# CST26, 2-acyl-1-lysophosphatidylinositol acyltransferase in Saccharomyces cerevisiae

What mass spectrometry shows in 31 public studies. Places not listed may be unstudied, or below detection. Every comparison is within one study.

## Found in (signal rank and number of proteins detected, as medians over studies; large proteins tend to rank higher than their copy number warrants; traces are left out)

* cultured cells: #2100 of 3800 (22 studies, middle half 1900 to 2200)

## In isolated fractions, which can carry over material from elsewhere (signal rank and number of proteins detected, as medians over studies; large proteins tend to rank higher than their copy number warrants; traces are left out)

* cultured cells, vacuolar membrane: #310 of 2600 (1 study)
* cultured cells, ER membranes, Elo3 immunoisolation: #310 of 2100 (1 study)
* cultured cells, ER membranes, Rtn1 immunoisolation: #420 of 1600 (1 study)
* cultured cells, 6,000 g pellet: #1200 of 4000 (1 study)

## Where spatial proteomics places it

* endoplasmic reticulum (UniProt gives lipid droplet): yeast cells

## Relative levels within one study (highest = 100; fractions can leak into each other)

* fractions of cultured cells: ER membranes, Rtn1 immunoisolation 100, carbonate-washed membranes 20, crude membranes 9, whole 4
* fractions of cultured cells: 6,000 g pellet 100, 3,000 g pellet 96, 1,000 g pellet 76, 12,000 g pellet 47, down to 24,000 g pellet 16

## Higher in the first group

* mitochondria isolated from Saccharomyces cerevisiae YPH499 cells | 37 °C vs 23 °C in wild type | 1.6× (n=4)

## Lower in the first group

* Saccharomyces cerevisiae cells | 37 °C for 60 min vs 25 °C, Hsf1-depleted Msn2/4-deleted cells | 1.7× (n=3)
* Saccharomyces cerevisiae cells | Hsf1 depletion with Msn2/Msn4 deletion vs wild type, at 37 °C for 60 min | 2.1× (n=3)
* clarified lysate of Saccharomyces cerevisiae BY4742 cells from log-phase culture | desiccated and rehydrated soluble fraction vs total lysate | 3.6× (n=3)

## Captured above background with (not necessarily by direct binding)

* anti-HA pull-downs from Saccharomyces cerevisiae cell lysates | HA-PUB1 WT pull-down vs background control pull-down | 3.8× (n=5)
* GFP-trap pull-downs from Saccharomyces cerevisiae W303 cells | Mcm4-GFP pull-down vs untagged control, both untreated | 3.7× (n=4)
* GFP-trap pull-downs from Saccharomyces cerevisiae W303 cells | Mcm4-GFP pull-down vs untagged control, both with MMS | 3.4× (n=3)

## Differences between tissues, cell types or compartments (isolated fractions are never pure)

* Saccharomyces cerevisiae cells expressing Elo3 bait grown in SCD complete medium | Elo3-isolated ER membranes vs whole cell lysate | 23× higher (n=3)
* Saccharomyces cerevisiae cells expressing Rtn1 bait grown in SCD complete medium | Rtn1-isolated ER membranes vs whole cell lysate | 19× higher (n=3)